**csn-4, COP9 signalosome complex subunit 4 in Caenorhabditis elegans**

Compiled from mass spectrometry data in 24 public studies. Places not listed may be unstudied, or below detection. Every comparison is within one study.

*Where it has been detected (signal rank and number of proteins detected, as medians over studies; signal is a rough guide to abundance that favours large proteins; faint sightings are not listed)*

* embryo  no. 520 of 1900 (1 study)
* young adult  no. 1500 of 5200 (2 studies, 970 to 2100)
* adult worm  no. 970 of 2100 (1 study)
* whole animal  no. 1500 of 4700 (4 studies, 1200 to 2100)
* gravid adult  no. 1500 of 3400 (1 study)
* larva  no. 1400 of 3300 (1 study)
* gonad  no. 1300 of 2500 (1 study)
* whole organism  no. 1800 of 4500 (5 studies, 1400 to 2200)
* L4 larva  no. 2100 of 6000 (1 study)
* dauer larva  no. 1600 of 3100 (1 study)
* whole body  no. 2200 of 5200 (6 studies, 780 to 3100)

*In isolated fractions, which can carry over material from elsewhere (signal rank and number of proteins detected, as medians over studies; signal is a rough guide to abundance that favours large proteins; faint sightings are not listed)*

* L4 larva, mitochondria  no. 1700 of 5900 (1 study)

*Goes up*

* insoluble fraction of lysate from non-synchronized hsp-17 deletion Caenorhabditis elegans heated at 37 °C; added Sip1 vs no added chaperone: 2.7× (n=4)

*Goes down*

* soluble fraction of lysate from non-synchronized hsp-17 deletion Caenorhabditis elegans heated at 37 °C; added Sip1 vs no added chaperone: 1.7× (n=4)

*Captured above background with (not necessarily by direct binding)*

* GFP-Trap pull-downs from Caenorhabditis elegans; GCN-1 pull-down vs N2 control: quantified only in GCN-1 IP (n=3)
* antiserum co-immunoprecipitations from lysate of mixed-stage Caenorhabditis elegans worms; Hsp16.2 pull-down vs pre-immune serum control, at 20 °C: 2.2× (n=3)
* antiserum co-immunoprecipitations from lysate of mixed-stage Caenorhabditis elegans worms; Sip1 pull-down vs pre-immune serum control, at 37 °C: 4.5× (n=3)
* antiserum co-immunoprecipitations from lysate of mixed-stage Caenorhabditis elegans worms; Hsp16.2 pull-down vs pre-immune serum control, at 37 °C: 5.1× (n=3)

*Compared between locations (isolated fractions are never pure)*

* Caenorhabditis elegans; gonad vs intestine, tissue pooled from five worms: 2.6× higher (n=4)